## BT_3852, Major outer membrane protein OmpA, Bacteroides thetaiotaomicron

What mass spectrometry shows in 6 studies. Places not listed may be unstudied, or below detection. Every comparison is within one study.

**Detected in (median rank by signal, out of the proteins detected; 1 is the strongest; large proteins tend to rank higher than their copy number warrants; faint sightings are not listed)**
* cultured cells (Bacteroides thetaiotaomicron with Agathobacter rectalis); no. 31 of 2000 (1 study)
* cultured cells; no. 74 of 1900 (4 studies, 30 to 280)

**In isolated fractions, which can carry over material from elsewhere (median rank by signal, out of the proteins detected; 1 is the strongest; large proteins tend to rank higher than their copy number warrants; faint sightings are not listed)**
* cultured cells, outer membrane vesicles; no. 15 of 760 (1 study)
* cultured cells, membranes; no. 45 of 3200 (1 study)

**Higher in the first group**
* outer membrane vesicles from cultures of Bacteroides thetaiotaomicron VPI-5482; glucose-6-phosphate dehydrogenase (BT1221) deletion vs wild type: 2.4-fold (n=5)
* whole cells of Bacteroides thetaiotaomicron VPI-5482; BT1221 (G6PDH) deletion vs wild type: 5.7-fold (n=6)
* whole cells of Bacteroides thetaiotaomicron VPI-5482; rokA (glucokinase) deletion vs wild type: 4.6-fold (n=5)
* whole cells of Bacteroides thetaiotaomicron VPI-5482; rokA deletion in ppGpp0 background vs ppGpp0 alone: 2.6-fold (n=6)